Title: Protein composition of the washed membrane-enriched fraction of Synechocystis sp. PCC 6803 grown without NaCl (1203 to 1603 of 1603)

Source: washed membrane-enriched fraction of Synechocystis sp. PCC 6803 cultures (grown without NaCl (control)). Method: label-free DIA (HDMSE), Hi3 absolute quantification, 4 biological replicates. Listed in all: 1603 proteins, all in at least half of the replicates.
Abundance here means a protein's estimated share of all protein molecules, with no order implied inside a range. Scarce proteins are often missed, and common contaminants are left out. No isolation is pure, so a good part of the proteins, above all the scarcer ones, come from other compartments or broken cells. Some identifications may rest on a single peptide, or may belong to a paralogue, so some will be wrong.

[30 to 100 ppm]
Shikimate kinase (aroK); Putative 8-amino-7-oxononanoate synthase (bioF); Cytochrome c biogenesis protein CcsB (ccsB); Light-independent protochlorophyllide reductase subunit N (chlN); Circadian input-output histidine kinase CikA (cikA); (R)-citramalate synthase (cimA); Bicarbonate-binding protein CmpA (cmpA); Phycocyanobilin lyase subunit alpha (cpcE); Phycocyanin alpha phycocyanobilin lyase CpcF (cpcF); Chromophore lyase CpcS/CpeS 2 (cpcS2); Phytochrome-like protein Cph1 (cph1); Cryptochrome DASH (cry); Carboxyl-terminal-processing protease (ctpA); Cyanate hydratase (cynS); Serine acetyltransferase (cysE); Phosphoadenosine 5'-phosphosulfate reductase (cysH); 4-hydroxy-tetrahydrodipicolinate synthase (dapA); sn-1 linoleoyl-lipid 6-desaturase (desD); Chromosomal replication initiator protein DnaA (dnaA); Isopentenyl-diphosphate delta-isomerase (fni); Iron uptake protein A2 (futA2); Glycine dehydrogenase (decarboxylating) (gcvP); Osmoprotective compounds uptake ATP-binding protein GgtA (ggtA); Osmoprotective compounds-binding protein GgtB (ggtB); Osmoprotective compounds uptake permease protein GgtD (ggtD); Protein GrpE (grpE); 33 kDa chaperonin (hslO).
Hydrogenase maturation factor HypB (hypB); Protein IcfG (icfG); 2-C-methyl-D-erythritol 2,4-cyclodiphosphate synthase (ispF); Probable signal peptidase I-1 (lepB1); Probable signal peptidase I-2 (lepB2); UDP-3-O-acyl-N-acetylglucosamine deacetylase (lpxC); tRNA-2-methylthio-N(6)-dimethylallyladenosine synthase (miaB); tRNA-specific 2-thiouridylase MnmA (mnmA); tRNA uridine 5-carboxymethylaminomethyl modification enzyme MnmG (mnmG); Molybdenum cofactor biosynthesis bifunctional protein (moaC/mobA); Peptide methionine sulfoxide reductase MsrA 1 (msrA1); S-methyl-5'-thioadenosine phosphorylase (mtnP); UDP-N-acetylenolpyruvoylglucosamine reductase (murB); Quinolinate synthase (nadA); Nitrate reductase (narB); Na(+)/H(+) antiporter NhaS2 (nhaS2); Putative pyruvate-flavodoxin oxidoreductase (nifJ); Ribonucleoside-diphosphate reductase subunit alpha (nrdA); 3-methyl-2-oxobutanoate hydroxymethyltransferase (panB); Pyridoxine 5'-phosphate synthase (pdxJ); ATP-dependent 6-phosphofructokinase 2 (pfkA2); Deoxyribodipyrimidine photo-lyase (phrA); Phosphate import ATP-binding protein PstB 2 (pstB2); N5-carboxyaminoimidazole ribonucleotide mutase (purE); Proton extrusion protein PxcA (pxcA); Probable dihydroorotase-like protein (pyrC'); NADPH-dependent 7-cyano-7-deazaguanine reductase (queF).
Riboflavin biosynthesis protein RibD (ribD); Bifunctional riboflavin kinase/FMN adenylyltransferase (ribF); 6,7-dimethyl-8-ribityllumazine synthase (ribH); Probable dual-specificity RNA methyltransferase RlmN (rlmN); Ribonuclease 3 2 (rnc2); Large ribosomal subunit protein uL29 (rpmC); DNA-directed RNA polymerase subunit omega (rpoZ); Small ribosomal subunit protein uS12 (rpsL); Small ribosomal subunit protein uS19 (rpsS); Small ribosomal subunit protein bS20 (rpsT); Ribosomal RNA small subunit methyltransferase G (rsmG); Adaptive-response sensory kinase SasA (sasA); Probable RNA polymerase sigma-C factor (sigC); Uncharacterized protein sll0005 (sll0005); Membrane-bound lytic transglycosylase A (sll0016); Sll0023 protein (sll0023); Sll0034 protein (sll0034); Methyl-accepting chemotaxis protein II (sll0042); Processing protease (sll0055); Sll0064 protein (sll0064); Sll0071 protein (sll0071); Precorrin-6y methylase (sll0099); Sll0141 protein (sll0141); Uroporphyrin-III synthase (sll0166); Uncharacterized ABC transporter ATP-binding protein sll0182 (sll0182); UPF0045 protein sll0230 (sll0230); UDP-glucose 4-epimerase (EC 5.1.3.2) (sll0244).
Sll0254 protein (sll0254); UPF0053 protein sll0260 (sll0260); Sll0350 protein (sll0350); Mannosyl transferase (sll0380); Sll0381 protein (sll0381); Uncharacterized ABC transporter ATP-binding protein sll0415 (sll0415); Sll0436 protein (sll0436); Sll0447 protein (sll0447); UPF0039 protein sll0451 (sll0451); Sll0544 protein (sll0544); Sll0565 protein (sll0565); LIM17 protein (sll0626); Sll0638 protein (sll0638); Sll0723 protein (sll0723); Sll0744 protein (sll0744); Sll0781 protein (sll0781); Sensory transduction histidine kinase (sll0790); Putative amidase (sll0828); OppC in a binding protein-dependent transport system (sll0833); Sll0867 protein (sll0867); Sll0871 protein (sll0871); Sll0931 protein (sll0931); Sll0933 protein (sll0933); Ycf22 protein (sll1002); Sll1020 protein (sll1020); ABC transporter (sll1041); Sll1054 protein (sll1054).
UPF0182 protein sll1060 (sll1060); Sll1084 protein (sll1084); Sll1107 protein (sll1107); 2-hydroxy-6-oxohepta-2,4-dienoate hydrolase (sll1129); Sll1138 protein (sll1138); Sll1142 protein (sll1142); Sll1173 protein (sll1173); Sll1174 protein (sll1174); Sll1222 protein (sll1222); Hydrogenase small subunit (sll1224); Mannosyltransferase B (sll1231); Uncharacterized protein sll1247 (sll1247); A-adding tRNA nucleotidyltransferase (sll1253); Sll1265 protein (sll1265); Sll1271 protein (sll1271); ABC transporter (sll1276); Sporulation protein SpoIID (sll1283); Sll1289 protein (sll1289); Sll1293 protein (sll1293); Putative carboxymethylenebutenolidase (sll1298); Sll1365 protein (sll1365); Helicase of the snf2/rad54 family (sll1366); Beta-monoglucosyldiacylglycerol synthase (sll1377); Sll1399 protein (sll1399); Sll1424 protein (sll1424); Sll1446 protein (sll1446); Putative 5'-nucleotidase alr3139 (sll1459).
Hydrogenase expression/formation protein HypE (sll1462); Sensory transduction histidine kinase (sll1475); Sll1477 protein (sll1477); Sll1486 protein (sll1486); Uncharacterized WD repeat-containing protein sll1491 (sll1491); 16.6 kDa small heat shock protein, molecular chaperon (sll1514); Sll1516 protein (sll1516); Sll1524 protein (sll1524); Sll1527 protein (sll1527); Sll1531 protein (sll1531); Sll1537 protein (sll1537); Beta-glucosidase (sll1538); Apocarotenoid-15,15'-oxygenase (sll1541); Sll1542 protein (sll1542); NarL subfamily (sll1592); Sll1601 protein (sll1601); Sll1608 protein (sll1608); Folyl-polyglutamate synthetase (sll1612); Sll1618 protein (sll1618); ABC transporter (sll1623); Sll1634 protein (sll1634); Ferripyochelin binding protein (sll1636); Sll1640 protein (sll1640); Sll1647 protein (sll1647); Spore maturation protein B (sll1677); Sll1680 protein (sll1680); Sll1687 protein (sll1687).
Sll1696 protein (sll1696); Thylakoid-associated protein sll1697 (sll1697); Sll1775 protein (sll1775); Glycolate oxidase subunit (Fe-S) protein (sll1831); Penicillin-binding protein (sll1833); ABC transporter (sll1878); Ycf55-like protein (sll1879); Sll1884 protein (sll1884); Sll1892 protein (sll1892); Sll1902 protein (sll1902); Sll1911 protein (sll1911); Sll1913 protein (sll1913); Sll1938 protein (sll1938); Arsenical resistance operon repressor (sll1957); Extragenic suppressor (sll1959); Sll2003 protein (sll2003); Processing protease (sll2008); Sll5034 protein (sll5034); Sll5042 protein (sll5042); Sll5079 protein (sll5079); Uncharacterized protein (sll5128); CRISPR type III-associated protein domain-containing protein (sll7063); CRISPR type III-associated protein domain-containing protein (sll7065); CRISPR type III-associated protein domain-containing protein (sll7066); CRISPR type III-associated protein domain-containing protein (sll7085); Type I site-specific deoxyribonuclease chain R (sll8049); Slr0023 protein (slr0023).
Slr0060 protein (slr0060); Putative RNA methyltransferase slr0064 (slr0064); Slr0086 protein (slr0086); Slr0121 protein (slr0121); Ferredoxin (slr0148); Amidase enhancer (slr0191); Putative glutamine amidotransferase slr0199 (slr0199); Uncharacterized oxidoreductase slr0229 (slr0229); Glycogen operon protein GlgX (slr0237); Precorrin methylase (slr0239); Slr0254 protein (slr0254); Carboxyl-terminal protease (slr0257); Ribosome biogenesis GTPase A (slr0267); Uncharacterized methyltransferase slr0309 (slr0309); NarL subfamily (slr0312); Xylose repressor (slr0329); ABC transporter (slr0354); Slr0376 protein (slr0376); Slr0380 protein (slr0380); Spermidine/putrescine-binding periplasmic protein (slr0401); dITP/XTP pyrophosphatase (slr0402); DNA polymerase III subunit (slr0446); Cation or drug efflux system protein (slr0454); Slr0458 protein (slr0458); Slr0468 protein (slr0468); Uncharacterized protein slr0516 (slr0516); Soluble lytic transglycosylase (slr0534).
Serine proteinase (slr0535); Auxin-induced protein (slr0545); Slr0586 protein (slr0586); Slr0588 protein (slr0588); Slr0589 protein (slr0589); Slr0594 protein (slr0594); Slr0605 protein (slr0605); ABC transporter (slr0615); Slr0651 protein (slr0651); Slr0664 protein (slr0664); Slr0686 protein (slr0686); Slr0688 protein (slr0688); Slr0689 protein (slr0689); Slr0727 protein (slr0727); Slr0773 protein (slr0773); Methionine aminopeptidase B (slr0786); Slr0815 protein (slr0815); Slr0825 protein (slr0825); ABC transporter (slr0864); Slr0904 protein (slr0904); Slr0953 protein (slr0953); Precorrin methylase (slr0969); dTDP-6-deoxy-L-mannose-dehydrogenase (slr0985); Slr1033 protein (slr1033); Slr1035 protein (slr1035); Slr1039 protein (slr1039); PatA subfamily (slr1041).
Slr1063 protein (slr1063); Slr1066 protein (slr1066); Slr1070 protein (slr1070); Slr1071 protein (slr1071); Slr1073 protein (slr1073); Slr1085 protein (slr1085); Slr1100 protein (slr1100); Slr1110 protein (slr1110); Slr1116 protein (slr1116); Zeaxanthin glucosyl transferase (slr1125); Slr1127 protein (slr1127); Slr1166 protein (slr1166); Slr1189 protein (slr1189); Urease accessory protein UreE (slr1219); Universal stress protein Slr1230 (slr1230); Slr1236 protein (slr1236); Slr1243 protein (slr1243); Slr1257 protein (slr1257); Slr1260 protein (slr1260); Slr1287 protein (slr1287); Hybrid sensory kinase (slr1324); Slr1338 protein (slr1338); Slr1340 protein (slr1340); Slr1413 protein (slr1413); Slr1415 protein (slr1415); Slr1428 protein (slr1428); Slr1431 protein (slr1431).
Slr1444 protein (slr1444); Tymocyte protein cThy28kD (slr1468); Slr1474 protein (slr1474); Slr1478 protein (slr1478); Slr1501 protein (slr1501); Slr1505 protein (slr1505); Slr1508 protein (slr1508); GTPase HflX (GTP-binding protein HflX) (slr1521); Putative carboxypeptidase slr1534 (slr1534); Slr1552 protein (slr1552); RNA polymerase sigma-37 (slr1564); Slr1603 protein (slr1603); Dioxygenase (EC 1.13.11.-) (slr1648); N-acyl-L-amino acid amidohydrolase (slr1653); Slr1670 protein (slr1670); Slr1686 protein (slr1686); Slr1692 protein (slr1692); Slr1699 protein (slr1699); Slr1704 protein (slr1704); Slr1721 protein (slr1721); Slr1748 protein (slr1748); Slr1752 protein (slr1752); Slr1772 protein (slr1772); Slr1773 protein (slr1773); Slr1800 protein (slr1800); Slr1818 protein (slr1818); Anti-sigma factor antagonist (slr1859).
Slr1888 protein (slr1888); Slr1907 protein (slr1907); Slr1911 protein (slr1911); D-alanyl-D-alanine carboxypeptidase (slr1924); Slr1927 protein (slr1927); Slr1939 protein (slr1939); Slr1977 protein (slr1977); CheY subfamily (slr1982); Regulatory components of sensory transduction system (slr1983); Adenylate cyclase (slr1991); Slr2004 protein (slr2004); Slr2013 protein (slr2013); Slr2015 protein (slr2015); ABC transporter (slr2019); Slr2030 protein (slr2030); Sigma factor SibG regulation protein RsbU (slr2031); Uncharacterized protein slr2042 (slr2042); Periplasmic binding protein component of an ABC type zinc uptake transporter (slr2043); Slr2119 protein (slr2119); Slr2125 protein (slr2125); Slr5056 protein (slr5056); Slr6042 protein (slr6042); Slr6050 protein (slr6050); Slr6095 protein (slr6095); CRISPR-associated protein Csc3 (slr7011); Superoxide dismutase [Fe] (sodB); Protein SphX (sphX).
Ssl0787 protein (ssl0787); Thylakoid membrane protein ssl2009 (ssl2009); Hydrogenase component (ssl3044); UPF0150 protein ssr1765 (ssr1765); Ssr2554 protein (ssr2554); Uncharacterized protein (ssr5009); tRNA pseudouridine synthase B (truB); UvrABC system protein A (uvrA); Zinc-transporting ATPase (ziaA).

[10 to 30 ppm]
Cobalt-precorrin-8 methylmutase (cbiC); Light-independent protochlorophyllide reductase iron-sulfur ATP-binding protein (chlL); DNA polymerase III subunit alpha (dnaE-N); Glutathione hydrolase proenzyme (ggt); Nitrate import ATP-binding protein NrtD (nrtD); Plastocyanin (petE); Phosphate acetyltransferase (pta); Ribosomal RNA small subunit methyltransferase A (rsmA); Ribosomal RNA small subunit methyltransferase I (rsmI).
Sugar fermentation stimulation protein homolog (sfsA); Sucrose phosphate synthase (sll0045); Sll0072 protein (sll0072); Sll0085 protein (sll0085); Sll0361 protein (sll0361); Putative zinc metalloprotease sll0528 (sll0528); Sll0596 protein (sll0596); Sll0641 protein (sll0641); Sll0703 protein (sll0703).
Aspartate transaminase (sll0938); Sll0980 protein (sll0980); Sll1040 protein (sll1040); Sll1193 protein (sll1193); Sll1455 protein (sll1455); Sll1507 protein (sll1507); Sll1532 protein (sll1532); Sll1584 protein (sll1584); Sensory transduction histidine kinase (sll1871).
Sll7029 protein (sll7029); TIGR03984 family CRISPR-associated protein (sll7064); Cas10/Cmr2 second palm domain-containing protein (sll7067); Slr0031 protein (slr0031); Slr0108 protein (slr0108); Slr0250 protein (slr0250); Slr0303 protein (slr0303); Slr0325 protein (slr0325); Slr0590 protein (slr0590).
Creatinine amidohydrolase (EC 3.5.2.10) (slr0596); Uncharacterized MscS family protein slr0639 (slr0639); Slr0697 protein (slr0697); Slr1053 protein (slr1053); Slr1150 protein (slr1150); Slr1235 protein (slr1235); Cytosine deaminase (slr1237); Slr1266 protein (slr1266); Uncharacterized protein slr1300 (slr1300).
Iron(III) dicitrate transport system permease protein FecB (slr1319); Precorrin decarbocylase (slr1368); Uncharacterized SufE-like protein slr1419 (slr1419); Slr1436 protein (slr1436); Slr1547 protein (slr1547); Regulatory components of sensory transduction system (slr1760); Slr1788 protein (slr1788); Uncharacterized protein slr1819 (slr1819); Cation-transporting ATPase E1-E2 ATPase (slr1950).
Slr1998 protein (slr1998); Uncharacterized protein (slr5127); Chromosome partition protein Smc (smc); NifU protein (ssl2667); Probable glutaredoxin ssr2061 (ssr2061); tRNA threonylcarbamoyladenosine biosynthesis protein TsaE (tsaE).

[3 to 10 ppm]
Probable lactoylglutathione lyase (gloA); Circadian clock protein KaiC2 (kaiC2); Sll1037 protein (sll1037); Sll1863 protein (sll1863); Slr1162 protein (slr1162); Slr1396 protein (slr1396); dTDP-4-dehydrorhamnose 3,5-epimerase (EC 5.1.3.13) (Thymidine diphospho-4-keto-rhamnose 3,5-epimerase) (slr1933); SsrA-binding protein (smpB).